Mus musculus Dynll2 (Dynein light chain 2, cytoplasmic) [Q9D0M5] (entries 1 to 191 of 382)

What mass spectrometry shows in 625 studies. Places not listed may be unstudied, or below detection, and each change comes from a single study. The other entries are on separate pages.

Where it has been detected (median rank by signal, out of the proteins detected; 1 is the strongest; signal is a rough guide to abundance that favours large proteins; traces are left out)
- pancreatic cancer organoids | rank 140 of 5100 (1 study)
- dentate gyrus granule cell layer | rank 160 of 3700 (1 study)
- hippocampal CA pyramidal cell layer | rank 160 of 3800 (1 study)
- spinal cord | rank 150 of 3300 (5 studies, 95 to 670)
- cultured hippocampal neurons | rank 180 of 4400 (1 study)
- hypothalamus | rank 240 of 6300 (7 studies, 160 to 4000)
- corpus callosum | rank 240 of 5100 (2 studies, 74 to 400)
- MII oocytes | rank 200 of 3800 (4 studies, 78 to 760)
- frontal cortex | rank 240 of 4200 (3 studies, 230 to 570)
- metaphase II oocytes | rank 150 of 1600 (1 study)
- hippocampal neurons | rank 340 of 8000 (1 study)
- germinal vesicle oocytes | rank 160 of 1600 (1 study)
- pluripotent stem cells | rank 360 of 7000 (1 study)
- astrocytes | rank 350 of 6800 (2 studies, 290 to 410)
- 1-cell embryo | rank 200 of 2000 (2 studies, 160 to 240)
- motor cortex | rank 220 of 2100 (1 study)
- cerebellum | rank 330 of 4500 (10 studies, middle half 190 to 700)
- 2-cell embryo | rank 210 of 1800 (2 studies, 180 to 240)
- striatum | rank 350 of 4600 (10 studies, middle half 210 to 480)
- podocytes | rank 320 of 3500 (1 study)
- morula | rank 340 of 3300 (3 studies, 110 to 1500)
- 4-cell embryo | rank 270 of 2000 (3 studies, 210 to 1100)
- cone photoreceptors | rank 210 of 1100 (1 study)
- lens fiber cells | rank 300 of 2300 (1 study)
- pancreatic cancer cells | rank 550 of 7100 (1 study)
- peritoneal mast cells | rank 460 of 4700 (1 study)
- microglia | rank 530 of 6100 (8 studies, middle half 380 to 980)
- rectus femoris muscle | rank 370 of 2700 (1 study)
- prefrontal cortex | rank 540 of 5600 (4 studies, 270 to 3600)
- ventral tegmental area | rank 420 of 3200 (1 study)
- gonadal white adipocytes | rank 680 of 7600 (1 study)
- adipose tissue | rank 630 of 6500 (1 study)
- sperm | rank 510 of 4200 (3 studies, 330 to 990)
- peripheral nerve | rank 430 of 2900 (1 study)
- hippocampus | rank 500 of 4000 (42 studies, middle half 280 to 670)
- right ventricle | rank 560 of 4900 (3 studies, 470 to 880)
- cortical neurons (Mus musculus with West Nile virus) | rank 580 of 4800 (1 study)
- cortical neurons | rank 610 of 5200 (8 studies, middle half 440 to 940)
- pancreatic islets | rank 660 of 5900 (5 studies, 330 to 3600)
- prostate | rank 480 of 3100 (2 studies, 360 to 600)
- late 2-cell embryo | rank 640 of 5200 (2 studies, 400 to 880)
- neural retina | rank 700 of 6200 (2 studies, 610 to 790)
- visceral adipose tissue | rank 720 of 6300 (2 studies, 700 to 740)
- brain | rank 640 of 5000 (39 studies, middle half 310 to 1100)
- oocytes | rank 480 of 2800 (6 studies, 110 to 1100)
- brainstem | rank 530 of 3300 (1 study)
- left ventricle | rank 640 of 4800 (5 studies, 320 to 1100)
- cerebral cortex | rank 610 of 4400 (14 studies, middle half 300 to 1400)
- sciatic nerve | rank 740 of 6400 (5 studies, 310 to 2600)
- NCU10K cells | rank 560 of 3600 (1 study)
- cerebrospinal fluid | rank 410 of 1900 (3 studies, 300 to 680)
- late 1-cell embryo | rank 730 of 5200 (2 studies, 320 to 1100)
- subcutaneous adipose tissue | rank 790 of 6200 (2 studies, 740 to 840)
- quadriceps muscle | rank 610 of 3700 (2 studies, 610 to 620)
- hematopoietic progenitor cells | rank 820 of 6600 (1 study)
- cortex | rank 590 of 3400 (4 studies, 160 to 1900)
- skin | rank 770 of 5400 (2 studies, 750 to 790)
- hippocampal graft (Homo sapiens with Mus musculus) | rank 930 of 7600 (1 study)
- cortical projection neurons | rank 410 of 1400 (1 study)
- rod photoreceptors | rank 360 of 1100 (1 study)
- cardiac outflow tract | rank 880 of 6200 (1 study)
- embryonic cerebral cortex | rank 870 of 6200 (2 studies, 720 to 1000)
- CD4+ T cells | rank 880 of 6100 (7 studies, 520 to 4000)
- gastrocnemius muscle | rank 590 of 2700 (5 studies, 220 to 1300)
- thymus | rank 1000 of 7800 (3 studies, 890 to 1500)
- medial prefrontal cortex | rank 570 of 2400 (1 study)
- glomerular endothelial cells | rank 740 of 4000 (1 study)
- lens | rank 650 of 3100 (2 studies, 420 to 880)
- cortical GFP-negative cells | rank 750 of 3900 (2 studies, 570 to 930)
- cecum | rank 780 of 4200 (1 study)
- macrophages | rank 890 of 5500 (2 studies, 670 to 1100)
- reprogrammed hepatocytes | rank 750 of 3800 (1 study)
- Hepa 1-6 cells | rank 950 of 6100 (2 studies, 390 to 1500)
- testis | rank 940 of 5900 (7 studies, 230 to 4200)
- intestine | rank 950 of 6000 (4 studies, 860 to 1500)
- gastruloids | rank 870 of 5000 (1 study)
- pancreas | rank 1100 of 7400 (2 studies, 740 to 1400)
- soleus muscle | rank 650 of 2700 (5 studies, 490 to 1200)
- cortical cultures (Mus musculus with Human alphaherpesvirus 1) | rank 800 of 4100 (1 study)
- intestinal organoids | rank 860 of 4600 (3 studies, 520 to 1300)
- pancreatic epithelial cells | rank 940 of 5400 (1 study)
- nucleus accumbens | rank 560 of 1900 (3 studies, 350 to 1000)
- circle of Willis | rank 820 of 4000 (1 study)
- right atrium | rank 960 of 5500 (1 study)
- RAW264.7 cells (Mus musculus with Streptococcus suis) | rank 700 of 2800 (1 study)
- peritoneal exudate cells | rank 920 of 4700 (1 study)
- tibialis anterior muscle | rank 590 of 1900 (2 studies, 260 to 910)
- mesangial cells | rank 790 of 3500 (1 study)
- calvaria | rank 920 of 4600 (1 study)
- lung | rank 1000 of 5700 (16 studies, middle half 610 to 1800)
- cortical cultures | rank 910 of 4200 (1 study)
- cochlea | rank 500 of 1300 (1 study)
- splenic CD4+ T cells | rank 580 of 1700 (1 study)
- iKras PDAC cells | rank 1000 of 5100 (1 study)
- heart | rank 840 of 3500 (28 studies, middle half 480 to 950)
- activated splenocytes | rank 1000 of 5000 (1 study)
- brown adipose tissue | rank 980 of 4700 (7 studies, 570 to 2800)
- cardiomyocytes | rank 1100 of 5500 (3 studies, 820 to 1100)
- thalamus | rank 1400 of 8800 (1 study)
- preMegE bone marrow progenitors | rank 940 of 4200 (1 study)
- splenic red pulp macrophages | rank 1200 of 6400 (1 study)
- 8-cell embryo | rank 630 of 1900 (4 studies, 200 to 1300)
- BV-2 cells | rank 1200 of 7100 (2 studies, 780 to 1700)
- small cell lung cancer cells | rank 1100 of 5700 (1 study)
- skeletal muscle | rank 850 of 3300 (13 studies, middle half 530 to 1000)
- left atrium | rank 1100 of 5500 (1 study)
- brain endothelial cells | rank 1100 of 5500 (3 studies, 970 to 1700)
- retina | rank 840 of 3100 (13 studies, middle half 320 to 1300)
- kidney tubules | rank 1200 of 6100 (2 studies, 1100 to 1300)
- liver sinusoidal endothelial cells | rank 1300 of 6500 (1 study)
- primary neurons | rank 1500 of 9200 (1 study)
- T cells | rank 1400 of 7400 (1 study)
- BMA3.1A7 cells | rank 1200 of 5500 (1 study)
- heart left ventricle | rank 970 of 3500 (6 studies, 720 to 2900)
- forebrain excitatory neurons | rank 1100 of 4700 (1 study)
- Hoxb8 progenitor cells | rank 1100 of 4800 (1 study)
- kidney | rank 1200 of 5100 (22 studies, middle half 730 to 1700)
- γδT17 cells | rank 1300 of 6100 (1 study)
- peritoneal macrophages | rank 1400 of 6800 (1 study)
- stomach | rank 1500 of 7700 (3 studies, 670 to 3000)
- spleen | rank 1400 of 6600 (11 studies, middle half 1100 to 2800)
- mixed forebrain culture | rank 980 of 3300 (1 study)
- mammary tumor cells | rank 890 of 2800 (2 studies, 500 to 1300)
- colon | rank 1200 of 4800 (7 studies, 800 to 1600)
- intestinal epithelial cells | rank 1500 of 7300 (1 study)
- LM3 cells | rank 1300 of 5800 (1 study)
- small intestine epithelium | rank 1200 of 4900 (1 study)
- bone marrow-derived macrophages (Mus musculus with Mycobacterium avium) | rank 820 of 2100 (1 study)
- submandibular gland | rank 1100 of 3900 (1 study)
- blastocyst | rank 990 of 3100 (4 studies, 440 to 3200)
- bone marrow pro/pre-B cells | rank 1200 of 4200 (1 study)
- 3T3-L1 adipocytes | rank 980 of 3000 (1 study)
- neural progenitor cells | rank 1300 of 4600 (2 studies, 610 to 1900)
- CGR8 cells | rank 1400 of 6000 (1 study)
- ML-1 cells | rank 1600 of 7000 (1 study)
- liver | rank 1300 of 4800 (72 studies, middle half 990 to 1700)
- nucleus pulposus | rank 1200 of 4300 (1 study)
- small intestine | rank 1500 of 6000 (2 studies, 740 to 2200)
- preCFU-E bone marrow progenitors | rank 1300 of 4400 (1 study)
- AML12 cells | rank 1200 of 3700 (1 study)
- bone marrow-derived macrophages | rank 1500 of 6300 (6 studies, 780 to 4400)
- lung neutrophils | rank 1200 of 4000 (2 studies, 950 to 1500)
- lung tumor | rank 1400 of 5000 (2 studies, 1300 to 1500)
- subcutaneous white adipose tissue | rank 1600 of 7100 (2 studies, 730 to 2600)
- granulosa cells | rank 1100 of 3200 (1 study)
- forebrain | rank 1400 of 4700 (2 studies, 370 to 2300)
- glomerulus | rank 1400 of 5300 (2 studies, 760 to 2100)
- Pfa1 cells | rank 1300 of 4100 (1 study)
- epididymal white adipose tissue | rank 1400 of 4800 (5 studies, 610 to 2200)
- hippocampal slice culture | rank 870 of 1800 (1 study)
- neocortex | rank 1500 of 5100 (1 study)
- immortalized macrophages | rank 1500 of 4900 (1 study)
- heart infarct border zone | rank 1100 of 2900 (1 study)
- RIL-175 cells | rank 940 of 1900 (1 study)
- femur | rank 1700 of 6200 (1 study)
- immortalized bone marrow-derived macrophages | rank 1600 of 5400 (2 studies, 820 to 2400)
- Ba/F3 cells | rank 1200 of 2900 (1 study)
- lung fibroblasts | rank 1900 of 7100 (1 study)
- ovary | rank 1900 of 6900 (2 studies, 310 to 3500)
- aorta | rank 1300 of 3200 (4 studies, 920 to 2300)
- large intestine | rank 2000 of 7300 (1 study)
- neural stem cells | rank 1500 of 4000 (3 studies, 1200 to 2100)
- Pfa1 embryonic fibroblasts | rank 1000 of 1900 (1 study)
- lymph node T cells | rank 1900 of 7000 (1 study)
- embryonic fibroblasts | rank 1600 of 4700 (17 studies, middle half 890 to 2200)
- pelvis | rank 1800 of 6100 (1 study)
- spinal cord stem cell cultures | rank 1600 of 4900 (1 study)
- bone marrow neutrophils | rank 1400 of 3400 (1 study)
- leukemia stem cells | rank 1900 of 6100 (2 studies, 1600 to 2100)
- muscle | rank 1400 of 3500 (1 study)
- embryonic stem cells | rank 1700 of 4900 (19 studies, middle half 1000 to 2000)
- embryo | rank 1800 of 5400 (2 studies, 260 to 3300)
- Th2 cells | rank 2000 of 7200 (2 studies, 1400 to 2700)
- spermatocytes | rank 2000 of 7000 (1 study)
- Th17 cells | rank 1400 of 3100 (1 study)
- MEF cells | rank 1800 of 5100 (1 study)
- retinal progenitor cells | rank 1700 of 4700 (1 study)
- sublingual gland | rank 1500 of 3900 (1 study)
- forearm bone | rank 2000 of 6400 (1 study)
- pulmonary artery smooth muscle cells | rank 1200 of 2200 (1 study)
- Neuro-2a cells | rank 1500 of 3500 (1 study)
- Hoxb8-FL cells | rank 1300 of 2600 (1 study)
- blood basophils | rank 1500 of 3700 (1 study)
- reticulocytes | rank 1100 of 2000 (1 study)
- Hoxb8-derived neutrophils | rank 1600 of 3900 (1 study)
- dorsal root ganglion | rank 2400 of 7900 (3 studies, 750 to 2600)
- bone marrow | rank 2000 of 5700 (2 studies, 1300 to 2700)
- type II pneumocytes | rank 1100 of 1600 (1 study)
- extensor digitorum longus muscle | rank 1100 of 1600 (1 study)
- cortical thymic epithelial cells | rank 1500 of 2900 (1 study)
- alveolar type 2 cells | rank 1700 of 3700 (1 study)